SELENOI – Ethanolaminephosphotransferase 1 in Homo sapiens [Q9C0D9]

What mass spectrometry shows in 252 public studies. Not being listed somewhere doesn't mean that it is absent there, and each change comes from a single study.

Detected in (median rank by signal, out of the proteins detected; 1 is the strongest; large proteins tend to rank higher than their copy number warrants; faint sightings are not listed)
- jejunal enterocytes  no. 760 of 6200 (1 study)
- T-REx-293 cells  no. 920 of 8900 (1 study)
- bile duct  no. 900 of 4600 (1 study)
- Huh7 cells (Homo sapiens with Dengue virus)  no. 630 of 1800 (1 study)
- jejunal enteroids  no. 1300 of 6700 (1 study)
- 1411H cells  no. 760 of 2100 (1 study)
- glioblastoma cells  no. 1400 of 6900 (2 studies, 1300 to 1400)
- CD8+ CAR-T cells  no. 1400 of 6400 (1 study)
- BT-20 cells  no. 1100 of 4000 (1 study)
- SW1463 cells  no. 1600 of 8600 (1 study)
- Huh7 cells (Homo sapiens with Zika virus)  no. 750 of 1800 (1 study)
- Huh7 cells (Homo sapiens with Poliovirus)  no. 780 of 1800 (1 study)
- jejunal mucosa  no. 1500 of 6400 (1 study)
- intestinal organoid monolayers (Homo sapiens with microbial community)  no. 1600 of 6300 (1 study)
- Caco-2 cells  no. 1200 of 3400 (2 studies, 1000 to 1300)
- low-grade serous ovarian cancer cells  no. 1200 of 3400 (1 study)
- SK-MEL-239 cells  no. 1400 of 4700 (1 study)
- iPSC-derived neurons  no. 1900 of 7500 (4 studies, 450 to 3100)
- SK-BR-3 cells  no. 1300 of 3200 (1 study)
- PSN1 cells  no. 2100 of 8900 (1 study)
- primary hepatocytes  no. 1700 of 5400 (2 studies, 1400 to 2000)
- Huh7 cells  no. 2000 of 7400 (5 studies, 630 to 3900)
- organotypic epidermis  no. 1900 of 6700 (1 study)
- NUGC-4 cells  no. 1100 of 2300 (1 study)
- ChiPS4 cells  no. 1500 of 3900 (1 study)
- HEK293 Flp-In cells  no. 2200 of 8400 (1 study)
- skin organoid epidermis  no. 2000 of 7100 (1 study)
- NCI-H2030 cells  no. 1700 of 5000 (1 study)
- CD4+ CAR-T cells  no. 1700 of 5100 (1 study)
- cerebral organoids  no. 1900 of 5800 (2 studies, 1600 to 2200)
- induced pluripotent stem cells  no. 2200 of 7800 (7 studies, 1200 to 5300)
- liver  no. 1800 of 4800 (10 studies, middle half 1500 to 2400)
- MV4-11 cells  no. 2200 of 6900 (2 studies, 2000 to 2400)
- HepG2 cells  no. 2300 of 7400 (8 studies, middle half 1900 to 2700)
- MEG-01 cells  no. 2300 of 7400 (1 study)
- intestinal epithelial cell monolayers  no. 2000 of 5500 (1 study)
- iPSC-derived midbrain dopaminergic neurons  no. 2300 of 6800 (2 studies, 1200 to 3300)
- MIA PaCa-2 cells  no. 2300 of 6800 (5 studies, 1300 to 4200)
- SK-N-BE(2)-C cells  no. 1900 of 4700 (1 study)
- 2-cell embryo  no. 2200 of 6100 (1 study)
- diffuse intrinsic pontine glioma cells  no. 1500 of 2600 (1 study)
- CD4+ T cells  no. 2600 of 7700 (2 studies, 1600 to 3600)
- dermal fibroblasts  no. 2600 of 7500 (2 studies, 900 to 4200)
- hepatic progenitor cells  no. 1800 of 3400 (1 study)
- HepAD38 cells  no. 2000 of 4400 (1 study)
- AC16 cells  no. 2400 of 6500 (2 studies, 1700 to 3200)
- prostate cancer cells  no. 2900 of 8400 (2 studies, 2800 to 3000)
- OE19 cells  no. 1800 of 3200 (1 study)
- blastocyst  no. 2400 of 5800 (1 study)
- MKL-1 cells (Homo sapiens with Merkel cell polyomavirus)  no. 2000 of 3900 (1 study)
- high-grade glioma  no. 2200 of 4600 (1 study)
- HT-29 cells  no. 2900 of 8300 (4 studies, 430 to 3600)
- pancreatic duct-like organoids  no. 2000 of 3900 (1 study)
- hepatocyte spheroids  no. 1900 of 3400 (2 studies, 1900 to 2000)
- 22Rv1 cells  no. 2600 of 6000 (3 studies, 2300 to 3200)
- HEK293 cells  no. 2800 of 6900 (11 studies, middle half 2000 to 2800)
- hepatocytes  no. 2300 of 4800 (4 studies, 2100 to 3100)
- WaGa cells (Homo sapiens with Merkel cell polyomavirus)  no. 2100 of 4000 (1 study)
- MNT-1 cells  no. 2000 of 3600 (1 study)
- germinal vesicle oocytes  no. 2600 of 6000 (1 study)
- glioblastoma stem cells  no. 1700 of 2500 (1 study)
- SH-SY5Y cells  no. 2900 of 7100 (5 studies, 1900 to 3800)
- PANC-1 cells  no. 2900 of 7200 (2 studies, 1900 to 3900)
- hepatocyte-like cells  no. 2000 of 3300 (1 study)
- HSC-6 cells  no. 2000 of 3200 (1 study)
- HCT116 cells  no. 2700 of 6000 (11 studies, middle half 2200 to 3300)
- AGS cells  no. 2800 of 6500 (2 studies, 2500 to 3200)
- Calu-3 cells (Homo sapiens with Severe acute respiratory syndrome coronavirus 2)  no. 2700 of 5800 (2 studies, 840 to 4600)
- U2OS cells  no. 3200 of 8000 (5 studies, 2200 to 4900)
- 2102Ep cells  no. 2000 of 3200 (1 study)
- IMR-90 cells  no. 3100 of 7500 (1 study)
- SCC-25 cells  no. 2100 of 3300 (1 study)
- iPSC-derived cardiomyocytes  no. 3400 of 8600 (2 studies, 2800 to 3900)
- iPSC-derived astrocytes  no. 3000 of 6900 (2 studies, 2600 to 3500)
- H4 neuroglioma cells  no. 2200 of 3500 (1 study)
- A431 cells  no. 2900 of 6200 (2 studies, 1700 to 4200)
- Huh7 xenograft tumor (Homo sapiens with Mus musculus)  no. 2500 of 4400 (1 study)
- enteroids  no. 3000 of 6300 (1 study)
- SK-MEL-28 cells  no. 2100 of 3100 (1 study)
- MDA-MB-468 cells  no. 2300 of 3600 (2 studies, 2100 to 2500)
- LNCaP cells  no. 3100 of 6600 (3 studies, 950 to 4200)
- iPSC-derived dopaminergic neurons  no. 3600 of 8800 (1 study)
- NCI-H660 cells  no. 3800 of 9500 (1 study)
- SK-N-BE(2) cells (Homo sapiens with Human alphaherpesvirus 3)  no. 2900 of 5600 (1 study)
- ovarian tumor  no. 3700 of 8900 (1 study)
- colorectal tumor  no. 3900 of 10000 (1 study)
- COR-L24 cells  no. 3600 of 8500 (1 study)
- HEK293T cells  no. 3100 of 6200 (13 studies, middle half 2600 to 3700)
- Jurkat cells  no. 3700 of 8400 (3 studies, 2500 to 4700)
- A2780 cells  no. 3500 of 7600 (2 studies, 2000 to 5000)
- RH36 cells  no. 2600 of 4300 (1 study)
- monocyte-derived macrophages  no. 3100 of 5900 (3 studies, 3000 to 3600)
- PeTa cells  no. 2500 of 3700 (1 study)
- articular chondrocytes  no. 3400 of 7200 (1 study)
- macrophages  no. 2500 of 3900 (1 study)
- NBL-S cells  no. 2500 of 3900 (1 study)
- SU.86.86 cells  no. 3700 of 7900 (1 study)
- A549 cells (Homo sapiens with Influenza A virus)  no. 3100 of 5600 (1 study)
- LS174T cells  no. 3200 of 6000 (1 study)
- PC-3 cells  no. 3400 of 6900 (3 studies, 2700 to 5900)
- iPS cells  no. 3400 of 6600 (2 studies, 2200 to 4600)
- SW480 cells  no. 3900 of 8800 (2 studies, 3100 to 4700)
- SK-N-BE(2) cells  no. 3100 of 5600 (1 study)
- HT-1080 cells  no. 2600 of 3900 (1 study)
- DLD-1 cells  no. 4000 of 8900 (3 studies, 1300 to 5200)
- urothelial tumor cells  no. 2600 of 3700 (1 study)
- A549 cells (Homo sapiens with Influenza B virus)  no. 3100 of 5300 (1 study)
- NT2-D1 cells  no. 3000 of 5000 (1 study)
- AsPC-1 cells  no. 3500 of 6700 (1 study)
- MCF10A cells  no. 3800 of 7400 (3 studies, 2500 to 6100)
- colon organoids  no. 3800 of 7500 (1 study)
- myocardium  no. 3400 of 6000 (1 study)
- VCaP cells  no. 3500 of 6300 (2 studies, 3100 to 3900)
- iPSC-derived endothelial cells  no. 3600 of 6700 (1 study)
- K562 cells  no. 3600 of 6400 (8 studies, middle half 2600 to 4300)
- pancreatic stellate cells  no. 2900 of 4200 (1 study)
- blood outgrowth endothelial cells  no. 4100 of 8300 (1 study)
- TT cells  no. 4100 of 8100 (1 study)
- umbilical vein endothelial cells  no. 3800 of 6700 (1 study)
- hippocampal graft (Homo sapiens with Mus musculus)  no. 4000 of 7600 (1 study)
- GP2d cells  no. 3600 of 6200 (1 study)
- OVCAR-8 cells  no. 3600 of 6000 (1 study)
- A549 cells  no. 4100 of 7900 (5 studies, 2300 to 5100)
- HUVEC  no. 4300 of 8500 (3 studies, 3800 to 4900)
- retinal pigment epithelium  no. 3900 of 7100 (1 study)
- brain endothelial cells  no. 4300 of 8500 (1 study)
- endothelial colony forming cells  no. 4300 of 8300 (1 study)
- aortic endothelial cells  no. 4400 of 8600 (1 study)
- kidney endothelial cells  no. 4400 of 8500 (1 study)
- HAP1 cells  no. 4200 of 7600 (3 studies, 3100 to 4600)
- MM.1S cells  no. 3800 of 6100 (2 studies, 3600 to 3900)
- RKO cells  no. 3500 of 5200 (1 study)
- LP-1 cells  no. 4400 of 8100 (1 study)
- liver endothelial cells  no. 4500 of 8400 (1 study)
- SaOS-2 cells  no. 4100 of 7000 (1 study)
- brain organoids (Homo sapiens with Oropouche virus)  no. 3600 of 5200 (1 study)
- cultured cancer cells  no. 4500 of 8300 (1 study)
- SCaBER cells  no. 3700 of 5400 (1 study)
- DKFZ-BT66 cells  no. 3800 of 5700 (1 study)
- microglia  no. 4300 of 7200 (1 study)
- induced neurons  no. 4400 of 7600 (1 study)
- NCI-H292 cells  no. 3900 of 6000 (1 study)
- heart left ventricle  no. 4200 of 6800 (2 studies, 2800 to 5600)
- iPSC-derived cardiac cells  no. 4200 of 6800 (1 study)
- lung endothelial cells  no. 4800 of 8500 (1 study)
- KYSE-270 cells  no. 4700 of 8300 (1 study)
- metastatic pancreatic ductal adenocarcinoma tumor  no. 4300 of 7000 (1 study)
- cardiac endothelial cells  no. 4800 of 8400 (1 study)
- SW1990 cells  no. 4400 of 7000 (1 study)
- breast  no. 4600 of 7300 (1 study)
- Ramos cells  no. 4400 of 6600 (1 study)
- lung  no. 4900 of 7800 (2 studies, 2600 to 7300)
- Flp-In 293 cells  no. 5000 of 7700 (1 study)
- embryonic stem cells  no. 4800 of 6900 (1 study)
- OPM-2 cells  no. 5400 of 8100 (1 study)

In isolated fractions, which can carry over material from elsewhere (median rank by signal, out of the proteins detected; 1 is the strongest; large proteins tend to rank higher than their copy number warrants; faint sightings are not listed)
- rhabdomyosarcoma cells, membranes  no. 500 of 4500 (1 study)
- P493-6 cells, membranes  no. 460 of 2700 (1 study)
- HEK293F cells, microsomes  no. 580 of 3500 (1 study)
- ARPE-19 cells, late endosomes  no. 500 of 2400 (1 study)
- U2OS cells, mitochondrial membranes  no. 630 of 3600 (1 study)
- NB-EBC1 cells, plasma membrane  no. 810 of 5000 (1 study)
- SK-N-BE(2)-C cells, plasma membrane  no. 960 of 4900 (1 study)
- MDA-MB-231 cells, membranes  no. 950 of 4300 (1 study)
- NBL-S cells, plasma membrane  no. 1000 of 4800 (1 study)
- HCT116 cells, nucleus  no. 1100 of 4700 (1 study)
- SHEP21N cells, membranes  no. 940 of 3200 (1 study)
- neuroblastoma xenograft, plasma membrane  no. 1200 of 4500 (1 study)
- NGP cells, plasma membrane  no. 1300 of 5500 (1 study)
- IMR-90 cells, soluble fraction  no. 1900 of 7100 (1 study)

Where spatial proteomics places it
- nucleoplasm (UniProt gives endoplasmic reticulum)  HEK293 cells
- endoplasmic reticulum  HEK293 cells

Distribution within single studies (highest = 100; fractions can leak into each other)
- hepatocytes 100, liver sinusoidal endothelial cells 3, hepatic stellate cells 3
- SH-4 cells 100, SK-MEL-3 cells 89, RPMI-7951 cells 49, A375 cells 39, down to G-361 cells 29
- KARPAS-45 cells 100, PF-382 cells 64, Jurkat cells 52, MOLT-4 cells 45, down to Kasumi-10 cells 6
- COR-L24 cells 100, SU.86.86 cells 85, TT cells 70, KYSE-270 cells 47
- PLC/PRF/5 cells 100, HuH-6 cells 93, HuH-1 cells 92, Huh7 cells 90, down to PH5CH hepatocytes 34
- AsPC-1 cells 100, MIA PaCa-2 cells 49, SW1990 cells 49, HPAC cells 42, down to Panc 10.05 cells 11
- PLC/PRF/5 cells 100, Huh-6 cells 93, HuH-1 cells 93, Huh7 cells 90, down to PH5CH cells 34

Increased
- 22Rv1 prostate cancer cells vs benign RWPE-1 cells, both in MEM [human 22Rv1 prostate cancer cells vs human RWPE-1 benign prostate epithelial cells]: 1.6-fold (n=3)
- triple-negative breast tumor vs matched adjacent non-tumor tissue [surgically resected breast tissue from patients with triple-negative breast cancer]: 4.2-fold (n=9)
- rosiglitazone vs solvent control [adipocytes differentiated in culture from stromal vascular fraction cells of human subcutaneous adipose tissue]: 2.1-fold (n=7)
- MG132 vs DMSO in cysteine-free medium [human HEK293T cells]: 2-fold (n=4)
- RSL3 vs vehicle (DMSO) [human HT-1080 fibrosarcoma cells]: 1.5-fold (n=3)
- PSTK knockout vs wild type, both treated with BSO [human HT-1080 cells]: 1.6-fold (n=5)
- day 28 of neuronal differentiation vs undifferentiated iPSCs [human KOLF2.1J iPSCs differentiated into neurons in culture]: 1.9-fold (n=5)
- 10 nM R1881 vs ethanol vehicle [human LNCaP cells grown in charcoal-stripped serum medium]: 1.6-fold (n=3)
- compound T (48 h) vs DMSO [human LNCaP cells]: 2.1-fold (n=3)
- CL1-5 cell line vs CL1-0 cell line [membrane proteins from human lung adenocarcinoma cell lines]: quantified only in CL1-5 (n=3)
- long-term zinc treatment vs untreated [human PC-3 prostate cancer cells]: 1.7-fold (n=3)
- TBXT-inhibiting DARPin D4 vs control DARPin E3_5, both with non-targeting sgRNA [human UM-Chor1 chordoma cells expressing Cas9]: 1.7-fold (n=3)
- 1 nM R1881 for 14 h vs DMSO [human VCaP prostate cancer cells after 2 days in hormone-deprived medium]: 1.7-fold (n=3)

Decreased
- day 25 vs day 0 of differentiation [human cerebral organoids derived from stem cells]: 1.9-fold (n=4)
- day 70 vs day 0 of differentiation [human cerebral organoids derived from stem cells]: 2.3-fold (n=4)
- day 120 vs day 0 of differentiation [human cerebral organoids derived from stem cells]: 2.2-fold (n=4)
- TGFB1 (10 ng/mL, 48 h) vs untreated [human HCCLM3 hepatocellular carcinoma cells]: 1.5-fold (n=3)
- chronic heat stress 39 °C for 1 day vs 37 °C, wild type [human HEK293T cells]: 1.5-fold (n=3)
- iPSC 201B7 vs parental dermal fibroblasts [human induced pluripotent stem cells 201B7 vs human dermal fibroblasts HDF1388 in culture]: 1.5-fold (n=3)
- day 60 vs day 5 of maturation, wild type [human iPSC-derived cardiomyocytes]: 3.6-fold (n=3)
- day 10 of neuronal differentiation vs undifferentiated iPSCs [human KOLF2.1J iPSCs differentiated into neurons in culture]: 2.2-fold (n=5)
- intrahepatic cholangiocarcinoma on cirrhotic liver vs on normal liver [fresh-frozen tumour tissue from patients with liver or bile duct cancers]: 2-fold (n=8)
- 10 µM TBBPS vs DMSO (8 days) [in vitro differentiated human SGBS adipocytes]: 1.8-fold (n=4)
- MPP8 knockout vs non-targeting control [human SK-N-BE2 neuroblastoma cells expressing Cas9]: quantified only in NTC control (n=3)
- SW620 vs SW480 cells [human SW620 colorectal adenocarcinoma cells vs human SW480 colorectal adenocarcinoma cells]: 1.3-fold (n=3)

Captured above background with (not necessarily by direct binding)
- FLAG-PLIN5 pull-down vs FLAG-β-Gal pull-down [anti-FLAG pull-downs from human AC16 cardiomyocytes]: quantified only in PLIN5 wt IP (n=3)
- TXNDC15-GFP pull-down vs control IP [GFP pull-downs from human cultured epithelial cells]: 9.2-fold (n=2)
- BirA*-GR pull-down vs BirA* alone, both with dexamethasone [BioID streptavidin pull-downs of BirA*-GR from human Flp-In T-REx 293 cells vs streptavidin pull-downs of BirA* control from human Flp-In T-REx 293 cells]: 3.5-fold (n=2)
- wild-type envelope pull-down vs control pull-down [anti-FLAG pull-downs from human HaCaT keratinocytes expressing FLAG-tagged dengue virus envelope protein]: 6.6-fold (n=3)
- E273T envelope pull-down vs control pull-down [anti-FLAG pull-downs from human HaCaT keratinocytes expressing FLAG-tagged dengue virus envelope protein]: 9.3-fold (n=3)
- ARL6IP1-FAM134B heterodimer (V1-ARL6IP1/V2-FAM134B) pull-down vs Venus control [GFP-Trap pull-downs from human HEK293T cells transiently expressing split-Venus constructs]: quantified only in Heterodimer (n=3)
- FAM134B BiCAP pull-down vs control vector pull-down [anti-GFP BiCAP pull-downs from human HEK293T cells co-expressing V1 and V2 constructs]: quantified only in FAM134B (n=3)
- FAM134B BiCAP pull-down vs control vector pull-down, both with Torin 1 [anti-GFP BiCAP pull-downs from human HEK293T cells co-expressing V1 and V2 constructs]: quantified only in FAM134B Torin (n=3)
- ER-tag anti-HA IP vs control-tag IP [human HEK293T cells expressing EMC3-mScarlet epitope-tag constructs]: quantified only in ER IP (n=3)
- wild-type envelope pull-down vs control pull-down [anti-FLAG pull-downs from human Huh7 cells expressing FLAG-tagged dengue virus envelope protein]: 20-fold (n=3)
- E273T envelope pull-down vs control pull-down [anti-FLAG pull-downs from human Huh7 cells expressing FLAG-tagged dengue virus envelope protein]: 17-fold (n=3)

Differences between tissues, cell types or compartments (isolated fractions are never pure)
- late vs early endosomes, infected without amphotericin B [Homo sapiens A549 cells]: 2.6-fold higher (n=3)
- cultured fibroblasts vs cultured keratinocytes [Homo sapiens]: 5.4-fold lower (n=5)
- nuclear fraction vs cytoplasmic fraction [Homo sapiens HEK293F cells]: quantified only in cytoplasm input (n=4)
- hepatic stellate cells vs hepatocytes [Homo sapiens]: 22-fold lower (n=3)
- HepG2 cells vs PH5CH hepatocytes [Homo sapiens]: 2.6-fold higher (n=3)
- liver sinusoidal endothelial cells vs hepatocytes [Homo sapiens]: 22-fold lower (n=3)
- nucleus vs cytosol [human neural stem cells]: 1.8-fold higher (n=4)